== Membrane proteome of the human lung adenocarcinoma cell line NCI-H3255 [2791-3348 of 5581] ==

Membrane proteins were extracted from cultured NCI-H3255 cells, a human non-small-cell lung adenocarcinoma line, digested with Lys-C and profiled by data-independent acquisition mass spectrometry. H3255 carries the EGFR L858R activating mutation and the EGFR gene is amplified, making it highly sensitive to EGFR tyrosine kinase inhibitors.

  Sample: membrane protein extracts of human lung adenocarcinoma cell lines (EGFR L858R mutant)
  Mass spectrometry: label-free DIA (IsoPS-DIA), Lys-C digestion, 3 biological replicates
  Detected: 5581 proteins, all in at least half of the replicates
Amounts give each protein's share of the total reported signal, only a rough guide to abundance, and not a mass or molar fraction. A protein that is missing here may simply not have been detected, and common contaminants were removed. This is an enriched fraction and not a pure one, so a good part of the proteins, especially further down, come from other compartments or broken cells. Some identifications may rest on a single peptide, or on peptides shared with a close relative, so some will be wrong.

rank,gene_name,abundance (ppm),usual_location
2791,SEMA4B,24,membrane
2792,MANEAL,24,Golgi
2793,MAK16,24,nucleus and nucleolus
2794,CHMP4C/CHMP4B,24,cytoplasm and cytosol
2795,POLR2E,24,nucleus and nucleolus
2796,STAG2,24,nucleus and chromosome
2797,NOTCH3,24,cell membrane and nucleus
2798,IKBKB,24,cytoplasm and nucleus
2799,PMM2,24,cytoplasm
2800,CCNY,24,cell membrane and nucleus
2801,PAPSS1,24,
2802,TMEM9,24,lysosome and late endosome membrane
2803,RAB19,24,cell membrane
2804,VAMP4,24,Golgi
2805,CAPZA2,24,
2806,RASA2,24,cytoplasm and perinuclear region
2807,ARHGAP39,24,nucleus
2808,FRAS1,24,cell membrane
2809,COX5A,24,mitochondrion
2810,HBS1L,24,cytoplasm
2811,PRP4K,24,nucleus and chromosome
2812,COL8A1,24,secreted and extracellular space
2813,PAK2,24,cytoplasm and nucleus
2814,B3GALNT1,24,Golgi
2815,KAT7,24,nucleus and chromosome
2816,GINM1,24,membrane
2817,CHORDC1,24,
2818,GRHPR,24,
2819,CRABP2,24,cytoplasm and endoplasmic reticulum
2820,SDR16C5,24,endoplasmic reticulum
2821,SHC1,24,cytoplasm and cell junction
2822,RPS27L,24,
2823,NUTF2,24,cytoplasm and cytosol
2824,SKP1,23,
2825,RPS6KB2,23,cytoplasm and nucleus
2826,MRPL21,23,mitochondrion
2827,CMAS,23,nucleus
2828,GYG1,23,cytoplasm and nucleus
2829,PNN,23,nucleus and cell junction
2830,SEMA3C,23,secreted
2831,EI24,23,nucleus and cytoplasm
2832,UBQLN4,23,nucleus and cytoplasm
2833,FUBP3,23,nucleus
2834,CMBL,23,cytoplasm and cytosol
2835,GASK1B,23,Golgi
2836,CCDC90B,23,mitochondrion
2837,EIF3E,23,cytoplasm and nucleus
2838,SUN2,23,nucleus and endosome membrane
2839,POLE,23,nucleus
2840,NUDC,23,cytoplasm and cytoskeleton
2841,PXMP2,23,peroxisome
2842,TMEM38B,23,endoplasmic reticulum
2843,ITGB8,23,cell membrane
2844,ARFGAP1,23,cytoplasm and Golgi
2845,BAZ1A,23,nucleus
2846,STMN1,23,cytoplasm and cytoskeleton
2847,COL12A1,23,secreted and extracellular space
2848,GM2A,23,lysosome
2849,SF3B6,23,nucleus
2850,FUCA2,23,secreted
2851,SEC11C,23,endoplasmic reticulum
2852,PPP5C,23,nucleus and cytoplasm
2853,RCC1L,23,mitochondrion
2854,RICTOR,23,cell membrane and endoplasmic reticulum
2855,PMVK,23,cytoplasm and cytosol
2856,CFAP74,23,cytoplasm and cytoskeleton
2857,TRIP11,23,Golgi and cytoplasm
2858,CRYBG1,23,
2859,FKTN,23,Golgi and cytoplasm
2860,EIF4A2,23,
2861,SNX6,23,early endosome and early endosome membrane
2862,PPM1L,23,membrane
2863,PPP1R16A,23,cell membrane
2864,DTX4,23,cytoplasm
2865,MPDZ,23,cell membrane and apical cell membrane
2866,NUDT16L1,23,nucleus
2867,COQ8B,23,mitochondrion and cytoplasm
2868,PLCB3,23,cytoplasm and membrane
2869,SDR39U1,23,
2870,CYP39A1,23,endoplasmic reticulum and microsome membrane
2871,OPN3,23,cell membrane and cytoplasm
2872,TFAM,23,mitochondrion
2873,TK1,23,cytoplasm
2874,GUCY1B2,23,cytoplasm
2875,ELOVL7,23,endoplasmic reticulum
2876,CAPRIN1,23,cytoplasm and cytoplasmic ribonucleoprotein granule
2877,HNRNPLL,23,
2878,ACVR2A,23,cell membrane
2879,SLC30A7,22,Golgi and cytoplasmic vesicle
2880,PEX10,22,peroxisome
2881,CD276,22,membrane
2882,ATP6V0A4,22,apical cell membrane and basolateral cell membrane
2883,ABCG2,22,cell membrane and apical cell membrane
2884,CPNE5,22,perikaryon and cell projection
2885,MED16,22,nucleus
2886,FLNC,22,cytoplasm and membrane
2887,CORO2A,22,
2888,UQCC1,22,mitochondrion and cytoplasmic vesicle
2889,PPP2R5A,22,cytoplasm and nucleus
2890,SUSD2,22,cell membrane
2891,PSMD6,22,
2892,C17orf75,22,Golgi and cytoplasmic vesicle
2893,PRKAB1,22,
2894,UQCR11,22,mitochondrion
2895,PATL1,22,cytoplasm and p-body
2896,FHOD1,22,cytoplasm and cytoskeleton
2897,SEPTIN10,22,cytoplasm and cytoskeleton
2898,FOXK1,22,nucleus and cytoplasm
2899,CCDC15,22,cytoplasm and cytoskeleton
2900,PI4K2B,22,cytoplasm and cytosol
2901,PFN2,22,cytoplasm and cytoskeleton
2902,EP400,22,nucleus
2903,LRCH2,22,
2904,ZDHHC18,22,Golgi
2905,CFH,22,secreted
2906,FAM219A,22,
2907,APOL2,22,cytoplasm
2908,PRKCB,22,cytoplasm and nucleus
2909,DNAJA3,22,mitochondrion and cytoplasm
2910,CHMP5,22,cytoplasm and cytosol
2911,SPRY4,22,cytoplasm and cell projection
2912,MST1R,22,membrane
2913,EHHADH,22,peroxisome
2914,CLCN3,22,early endosome membrane and late endosome membrane
2915,PLOD3,22,rough endoplasmic reticulum and endoplasmic reticulum
2916,SEC61B,22,endoplasmic reticulum
2917,CKB,22,cytoplasm and cytosol
2918,ARPC5,22,cytoplasm and cytoskeleton
2919,DGCR2,22,membrane
2920,MRPL2,22,mitochondrion
2921,RPL37,22,cytoplasm
2922,NDUFB11,22,mitochondrion
2923,GOLPH3,22,Golgi and mitochondrion
2924,ARG2,22,mitochondrion
2925,UTP20,22,nucleus and nucleolus
2926,MMAB,22,mitochondrion
2927,DCUN1D1,22,nucleus and cytoplasm
2928,ATXN10,22,cytoplasm and perinuclear region
2929,NEDD4,22,cytoplasm and nucleus
2930,CYFIP2,22,cytoplasm and nucleus
2931,SNX19,22,early endosome membrane and cytoplasmic vesicle membrane
2932,VANGL1,22,cell membrane
2933,CSF1,22,cell membrane and secreted
2934,ACE2,22,secreted and cell membrane
2935,NCAPG2,22,nucleus
2936,GAK,22,cytoplasm and perinuclear region
2937,POLR1E,22,nucleus and nucleolus
2938,CHMP2A,22,late endosome membrane and nucleus
2939,GOLGA7B,22,cell membrane and Golgi
2940,FMNL3,22,cytoplasm and cell membrane
2941,GATD3,22,mitochondrion
2942,ZSWIM2,22,
2943,RBM8A,22,nucleus and cytoplasm
2944,PEPD,22,
2945,MCAT,22,mitochondrion
2946,HEATR5A,22,
2947,PURA,22,nucleus
2948,TMEM209,22,membrane and nucleus
2949,ALDOB,22,cytoplasm and cytosol
2950,HTATSF1,22,nucleus and chromosome
2951,PSMB2,21,cytoplasm and nucleus
2952,RHOQ,21,cytoplasm and cell membrane
2953,ACTR3,21,cytoplasm and cytoskeleton
2954,NUP98,21,nucleus and nuclear pore complex
2955,SRPX2,21,secreted and cytoplasm
2956,SLC35A5,21,Golgi
2957,CAPG,21,nucleus and cytoplasm
2958,TPST2,21,Golgi
2959,AK1,21,cytoplasm
2960,GCNT3,21,Golgi
2961,SDF2,21,secreted
2962,PIGB,21,endoplasmic reticulum
2963,NIBAN2,21,cytoplasm and cytosol
2964,TAMM41,21,mitochondrion
2965,ITPR2,21,endoplasmic reticulum and cytoplasmic vesicle
2966,STRBP,21,cytoplasm
2967,ELAVL1,21,cytoplasm and nucleus
2968,RMDN2,21,membrane and cytoplasm
2969,PCSK9,21,cytoplasm and secreted
2970,MAP4K4,21,cytoplasm
2971,CUL1,21,
2972,MTIF3,21,mitochondrion
2973,DOCK10,21,nucleus and cytoplasm
2974,ALDOC,21,
2975,ADA,21,cell membrane and cell junction
2976,COPZ1,21,cytoplasm and Golgi
2977,MRPL4,21,mitochondrion
2978,FXR1,21,cytoplasm and cytoplasmic ribonucleoprotein granule
2979,ADGRA3,21,membrane
2980,MFSD6,21,membrane
2981,EIF3G,21,cytoplasm and nucleus
2982,DOCK11,21,
2983,EXOC8,21,cytoplasm and perinuclear region
2984,ATP13A4,21,early endosome membrane and late endosome membrane
2985,FN3K,21,
2986,OAS2,21,cytoplasm and perinuclear region
2987,SNX18,21,endomembrane system and endosome membrane
2988,COPS2,21,cytoplasm and nucleus
2989,CCAR1,21,cytoplasm and perinuclear region
2990,NECTIN1,21,cell membrane and cell junction
2991,USP39,21,nucleus
2992,WNK1,21,cytoplasm and nucleus
2993,AHCTF1,21,cytoplasm and nucleus
2994,EDC3,21,cytoplasm and p-body
2995,RBM14,21,nucleus and nucleolus
2996,CORO1A,21,cytoplasm and cytoskeleton
2997,PHLDA3,21,cytoplasm and membrane
2998,MAP2K1,21,cytoplasm and cytoskeleton
2999,GET4,21,cytoplasm and cytosol
3000,C3orf33,21,membrane and secreted
3001,SLK,21,cytoplasm
3002,YBX1,21,cytoplasm and nucleus
3003,LSG1,21,cytoplasm and endoplasmic reticulum
3004,PDS5B,21,nucleus
3005,ARFGEF1,21,cytoplasm and perinuclear region
3006,CHTOP,21,nucleus and nucleolus
3007,MTUS1,21,mitochondrion and Golgi
3008,TUBG1,21,cytoplasm and cytoskeleton
3009,TBC1D15,21,cytoplasm
3010,MRPL39,21,mitochondrion
3011,CHD4,21,nucleus and cytoplasm
3012,CDH17,21,cell membrane
3013,FAT1,21,cell membrane and nucleus
3014,IL17RD,21,Golgi and cell membrane
3015,CADM2,21,cell membrane and synapse
3016,TNIP1,21,cytoplasm and nucleus
3017,IDH3A,21,mitochondrion
3018,EEFSEC,21,cytoplasm and nucleus
3019,ADSL,21,
3020,ANO9,21,cell membrane and endoplasmic reticulum
3021,LYSMD3,21,cell membrane and Golgi
3022,POLE3,21,nucleus
3023,ACACA,21,cytoplasm and cytosol
3024,RPTOR,21,lysosome and cytoplasm
3025,MRPL1,21,mitochondrion
3026,DHRS9,21,microsome membrane and endoplasmic reticulum
3027,RO60,21,cytoplasm
3028,RACGAP1,21,nucleus and cytoplasm
3029,CD99,21,membrane
3030,PRAF2,21,endosome membrane
3031,CARM1,20,nucleus and cytoplasm
3032,TMEM263,20,membrane
3033,SMARCA4,20,nucleus
3034,USP22,20,nucleus and cytoplasm
3035,MDN1,20,nucleus and nucleolus
3036,WASL,20,cytoplasm and cytoskeleton
3037,BDH2,20,cytoplasm
3038,ATG16L1,20,cytoplasm and preautophagosomal structure membrane
3039,CDIPT,20,endoplasmic reticulum and cell membrane
3040,BOK,20,mitochondrion and endoplasmic reticulum
3041,ROCK2,20,cytoplasm and cell membrane
3042,TRIM13,20,endoplasmic reticulum
3043,PIK3CA,20,
3044,SLC2A3,20,cell membrane and perikaryon
3045,ACBD3,20,Golgi and mitochondrion
3046,GAPVD1,20,membrane and endosome
3047,GAR1,20,nucleus and nucleolus
3048,COX11,20,mitochondrion
3049,ASCC3,20,nucleus and cytoplasm
3050,EBAG9,20,Golgi
3051,RIPK1,20,cytoplasm and cell membrane
3052,NES,20,
3053,SLC9A4/SLC9A2,20,basolateral cell membrane and apical cell membrane
3054,GSK3B,20,cytoplasm and nucleus
3055,ANP32E,20,cytoplasm and nucleus
3056,TARS2,20,mitochondrion
3057,HSF1,20,nucleus and cytoplasm
3058,ITGB3,20,cell membrane and cell projection
3059,SKIC2,20,nucleus and cytoplasm
3060,SNX1,20,endosome membrane and Golgi
3061,MFF,20,mitochondrion and peroxisome
3062,PDCD10,20,cytoplasm and Golgi
3063,ITPA,20,cytoplasm
3064,CRELD1,20,membrane
3065,MAPK3,20,cytoplasm and nucleus
3066,PXYLP1,20,Golgi
3067,DNAJA2,20,membrane
3068,FAM50A,20,nucleus
3069,EFNA5,20,cell membrane and membrane
3070,TAOK2,20,cytoplasmic vesicle membrane and cytoplasm
3071,BFAR,20,endoplasmic reticulum
3072,CHP1,20,nucleus and cytoplasm
3073,SFXN2,20,mitochondrion
3074,GLRB,20,postsynaptic cell membrane and synapse
3075,TIMM13,20,mitochondrion
3076,LIN7C,20,cell membrane and basolateral cell membrane
3077,SERINC2,20,cell membrane
3078,MAPK8,20,cytoplasm and nucleus
3079,TAOK3,20,cytoplasm and cell membrane
3080,NUP188,20,nucleus and nuclear pore complex
3081,NIFK,20,nucleus and nucleolus
3082,SH3GL1/SH3GL2,20,cytoplasm and early endosome membrane
3083,OS9,20,endoplasmic reticulum
3084,TMCO3,20,membrane
3085,DDX42,20,cytoplasm and nucleus
3086,CFAP20,20,nucleus and cytoplasm
3087,SREBF2,20,endoplasmic reticulum and Golgi
3088,MT-ATP8,20,mitochondrion
3089,ARAP1,20,cytoplasm and Golgi
3090,BAG6,20,cytoplasm and cytosol
3091,COTL1,20,cytoplasm and cytoskeleton
3092,MAP2K3,20,
3093,DIAPH1,20,cell membrane and cell projection
3094,RTN4R,20,cell membrane and membrane raft
3095,AIDA,20,
3096,MUC5B,20,secreted
3097,ELAC2,20,mitochondrion and nucleus
3098,EIF3K,20,nucleus and cytoplasm
3099,THUMPD3,20,cytoplasm
3100,KNSTRN,20,nucleus and chromosome
3101,BLTP1,20,cell membrane and endoplasmic reticulum
3102,NRP1,20,secreted and mitochondrion
3103,IPO4,20,cytoplasm and nucleus
3104,MTG1,20,mitochondrion
3105,ALDH9A1,20,cytoplasm and cytosol
3106,P3H1,19,endoplasmic reticulum and secreted
3107,AKT1,19,cytoplasm and nucleus
3108,ABR,19,cell projection and dendritic spine
3109,CUL5,19,nucleus
3110,CLU,19,secreted and cytoplasm
3111,TCIRG1,19,membrane
3112,MED15,19,cytoplasm and nucleus
3113,DLG3,19,
3114,RAB3B,19,cell membrane and Golgi
3115,PATJ,19,cell junction and tight junction
3116,SEC24B,19,cytoplasmic vesicle and copii-coated vesicle membrane
3117,POFUT1,19,endoplasmic reticulum
3118,TMEM156,19,membrane
3119,ABCD1,19,peroxisome and mitochondrion
3120,NOC3L,19,nucleus and nucleolus
3121,LRBA,19,cell membrane and endoplasmic reticulum
3122,LAMC2,19,secreted and extracellular space
3123,IDI1,19,peroxisome
3124,SLC12A8,19,membrane
3125,PMPCB,19,mitochondrion
3126,SV2A,19,presynapse and cytoplasmic vesicle
3127,GMPPB,19,cytoplasm
3128,PSMD4,19,
3129,PAFAH1B3,19,cytoplasm
3130,NHERF2,19,endomembrane system and nucleus
3131,GNAZ,19,membrane
3132,TMEM67,19,cell membrane and endoplasmic reticulum
3133,SARAF,19,endoplasmic reticulum
3134,HNRNPA0,19,nucleus
3135,PIR,19,nucleus and cytoplasm
3136,LRRTM1,19,cell membrane and postsynaptic cell membrane
3137,OSGEP,19,cytoplasm and nucleus
3138,ECI1,19,mitochondrion
3139,USP7,19,nucleus and cytoplasm
3140,SNX2,19,early endosome membrane and cell projection
3141,MRPS15,19,mitochondrion
3142,STX10,19,Golgi
3143,GNPDA1,19,cytoplasm
3144,RNF13,19,endoplasmic reticulum and late endosome membrane
3145,TRIM4,19,cytoplasm
3146,ANP32B,19,nucleus and cytoplasm
3147,SFN,19,cytoplasm and nucleus
3148,CAMK2B/CAMK2G,19,cytoplasm and cytoskeleton
3149,HNRNPAB,19,nucleus and cytoplasm
3150,ADCY6,19,cell membrane and cell projection
3151,PRKCA,19,cytoplasm and cell membrane
3152,DNMT1,19,nucleus
3153,HNRNPF,19,nucleus and nucleoplasm
3154,MRPL12,19,mitochondrion
3155,B3GNT9,19,Golgi
3156,KLC1,19,cell projection and growth cone
3157,VASN,19,membrane and secreted
3158,DIS3,19,cytoplasm and nucleus
3159,LARP7,19,nucleus and nucleoplasm
3160,PDLIM5,19,postsynaptic density and presynapse
3161,TMEM45B,19,endosome membrane and lysosome
3162,METTL13,19,cytoplasm and nucleus
3163,PTPMT1,19,mitochondrion
3164,ITPRIP,19,cell membrane and nucleus
3165,MRPL16,19,mitochondrion
3166,SNRPE,19,cytoplasm and cytosol
3167,PLEKHF2,19,early endosome membrane and endoplasmic reticulum
3168,PDZD11,19,secreted and cytoplasm
3169,IFNGR2,19,cell membrane and cytoplasmic vesicle membrane
3170,TWF1,19,cytoplasm and cytoskeleton
3171,SLC7A2,19,cell membrane
3172,GSR,19,mitochondrion and cytoplasm
3173,POLR1F,19,nucleus and nucleolus
3174,PIGX,19,endoplasmic reticulum
3175,GORASP1,19,Golgi and endoplasmic reticulum
3176,PSMG1,19,cytoplasm and endoplasmic reticulum
3177,MED14,19,nucleus
3178,CFL2,19,nucleus and cytoplasm
3179,AFAP1,19,cytoplasm and cytoskeleton
3180,DSE,19,endoplasmic reticulum and Golgi
3181,FLRT3,19,cell membrane and presynaptic cell membrane
3182,TDRD9,19,cytoplasm and nucleus
3183,SRPK2,19,cytoplasm and nucleus
3184,SPECC1,19,nucleus and membrane
3185,TBC1D12,18,endosome
3186,YTHDF3,18,cytoplasm and cytosol
3187,PDAP1,18,
3188,KDM2A,18,nucleus and nucleoplasm
3189,JTB,18,membrane and mitochondrion
3190,SMARCB1,18,nucleus
3191,THSD7A,18,cell membrane and cell projection
3192,MARCHF8,18,Golgi and endoplasmic reticulum
3193,CETN1,18,cytoplasm and cytoskeleton
3194,MAP1LC3B2/MAP1LC3B,18,cytoplasmic vesicle and autophagosome membrane
3195,BCKDK,18,mitochondrion
3196,SETD3,18,cytoplasm and nucleus
3197,SGMS1,18,Golgi
3198,FYCO1,18,cytoplasmic vesicle and autophagosome
3199,DDX10,18,cytoplasm and nucleus
3200,RABGAP1,18,cytoplasm and cytosol
3201,BACE1,18,cell membrane and Golgi
3202,PARVA,18,cell junction and focal adhesion
3203,CDK2,18,cytoplasm and cytoskeleton
3204,WDR11,18,cytoplasm and cytoskeleton
3205,KIAA1671,18,
3206,NELFB,18,nucleus
3207,TIMM23/TIMM23B,18,mitochondrion
3208,GTF3C5,18,nucleus
3209,NUS1,18,endoplasmic reticulum
3210,NOP2,18,nucleus and nucleolus
3211,GRK6,18,membrane
3212,FN3KRP,18,
3213,CRTAP,18,secreted and extracellular space
3214,GIPC1,18,cytoplasm and membrane
3215,MFGE8,18,membrane and secreted
3216,YTHDF2,18,cytoplasm and cytosol
3217,MRPL28,18,mitochondrion
3218,IVD,18,mitochondrion
3219,VTCN1,18,cell membrane
3220,EXOC1,18,midbody and midbody ring
3221,XK,18,endoplasmic reticulum
3222,DAPK1,18,cytoplasm and cytoskeleton
3223,SETSIP/SET,18,cytoplasm and nucleus
3224,RFC2,18,nucleus
3225,MRPL33,18,mitochondrion
3226,CCDC86,18,nucleus and chromosome
3227,SRSF7,18,nucleus and cytoplasm
3228,SPART,18,cytoplasm and midbody
3229,VPS53,18,Golgi and endosome membrane
3230,TBCD,18,cell junction and tight junction
3231,MRPL24,18,mitochondrion
3232,RBM12,18,nucleus
3233,VWA8,18,mitochondrion and peroxisome
3234,AK4,18,mitochondrion
3235,ATF6,18,endoplasmic reticulum and Golgi
3236,NDUFAF1,18,mitochondrion
3237,RIC8A,18,cytoplasm and cell cortex
3238,SLC16A9,18,cell membrane
3239,NFS1,18,mitochondrion and cytoplasm
3240,MRPS30,18,mitochondrion
3241,ACSS2,18,cytoplasm and cytosol
3242,PKP4,18,cell junction and desmosome
3243,HSPA13,18,microsome and endoplasmic reticulum
3244,GK,18,mitochondrion and nucleus
3245,SLC6A6,18,cell membrane
3246,CLCN6,18,late endosome membrane
3247,TRMT10C,18,mitochondrion
3248,PRNP,18,cell membrane and Golgi
3249,AIMP1,18,nucleus and cytoplasm
3250,UBR4,18,cytoplasm and cytoskeleton
3251,ADAM8,18,membrane
3252,ACOT2,18,mitochondrion
3253,SLC45A4,18,membrane
3254,PELO,18,cytoplasm
3255,NIF3L1,18,cytoplasm and nucleus
3256,MCTS1,18,cytoplasm
3257,ACTR1B,18,cytoplasm and cytoskeleton
3258,MRPL13,18,mitochondrion
3259,XPNPEP3,18,mitochondrion and cytoplasm
3260,TNPO3,18,nucleus and cytoplasm
3261,PPP1R37,18,
3262,CEBPZ,18,nucleus
3263,PLK1,18,nucleus and chromosome
3264,CBR1,18,cytoplasm
3265,POLR2B,18,nucleus
3266,IGF2BP2,18,nucleus and cytoplasm
3267,PPME1,18,
3268,NLN,17,mitochondrion and cytoplasm
3269,AVL9,17,recycling endosome and membrane
3270,EXOSC3,17,cytoplasm and nucleus
3271,MGLL,17,cytoplasm and cytosol
3272,CAST,17,
3273,TASOR,17,nucleus and chromosome
3274,BLMH,17,cytoplasm and cytoplasmic granule
3275,L1RE1,17,nucleus and nucleolus
3276,PSIP1,17,nucleus
3277,EPB41,17,cytoplasm and cytoskeleton
3278,AKAP13,17,cytoplasm and cytosol
3279,GGA1,17,Golgi and endosome membrane
3280,CEP250,17,cytoplasm and perinuclear region
3281,PLK4,17,cytoplasm and cytoskeleton
3282,PPFIBP2,17,
3283,CAPZA1,17,cytoplasm and cytoskeleton
3284,SLX9,17,nucleus and nucleolus
3285,TRIM24,17,nucleus and cytoplasm
3286,RFC1,17,nucleus
3287,SGSH,17,lysosome
3288,PSMB7,17,cytoplasm and nucleus
3289,BMP2K,17,nucleus
3290,SWAP70,17,cytoplasm and cell membrane
3291,SDHA,17,mitochondrion
3292,CIRBP,17,nucleus and nucleoplasm
3293,SLFN11,17,nucleus and chromosome
3294,NONO,17,nucleus and nucleolus
3295,THOC1,17,nucleus and nucleoplasm
3296,PPM1G,17,cytoplasm and membrane
3297,TIMM21,17,mitochondrion
3298,SMARCAD1,17,nucleus and chromosome
3299,ANKRD35,17,
3300,EPS8L2,17,cytoplasm and cell projection
3301,PIK3C2A,17,cell membrane and cytoplasmic vesicle
3302,DNM1L,17,cytoplasm and cytosol
3303,TMTC4,17,membrane and endoplasmic reticulum
3304,RBM39,17,nucleus
3305,PRSS23,17,secreted
3306,PCCB,17,mitochondrion
3307,CLCA2,17,cell membrane and basal cell membrane
3308,ARSK,17,secreted and lysosome
3309,CUL4A,17,
3310,UBE4B,17,cytoplasm and nucleus
3311,COG5,17,cytoplasm and cytosol
3312,FGFBP1,17,secreted and extracellular space
3313,MMS19,17,nucleus and cytoplasm
3314,KLC2,17,cytoplasm and cytoskeleton
3315,STAU1,17,cytoplasm and rough endoplasmic reticulum
3316,ESYT3,17,cell membrane and endoplasmic reticulum
3317,SRSF9,17,nucleus
3318,HARS2,17,mitochondrion
3319,RFC5,17,nucleus
3320,NDUFA7,17,mitochondrion
3321,MICA,17,cell membrane and cytoplasm
3322,OVCA2,17,
3323,VPS13A,17,mitochondrion and endoplasmic reticulum
3324,CTNNAL1,17,cytoplasm and cytoskeleton
3325,MAT2A,17,
3326,NACA2,17,cytoplasm and nucleus
3327,LARP4,17,cytoplasm and stress granule
3328,INTS11,17,nucleus and cytoplasm
3329,DDB2,17,nucleus and chromosome
3330,WDR43,17,nucleus and nucleolus
3331,PARK7,17,cell membrane and cytoplasm
3332,SPAG9,17,cytoplasm and perinuclear region
3333,SYT1,17,cytoplasmic vesicle and secretory vesicle membrane
3334,NSUN4,17,mitochondrion
3335,ERCC3,17,nucleus
3336,CLASP1,17,cytoplasm and cytoskeleton
3337,PLAAT3,17,cell membrane and cytoplasm
3338,SLC39A11,17,cell membrane and nucleus
3339,METTL9,17,endoplasmic reticulum and mitochondrion
3340,STK38,17,nucleus and cytoplasm
3341,TANC1,17,postsynaptic density
3342,PICALM,17,cell membrane and membrane
3343,MRPL9,17,mitochondrion
3344,TYRO3,17,cell membrane
3345,ATP6V1H,17,cytoplasmic vesicle and clathrin-coated vesicle membrane
3346,AP1S1,17,Golgi and cytoplasmic vesicle membrane
3347,CACNA2D2,17,membrane
3348,CHEK1,17,nucleus and chromosome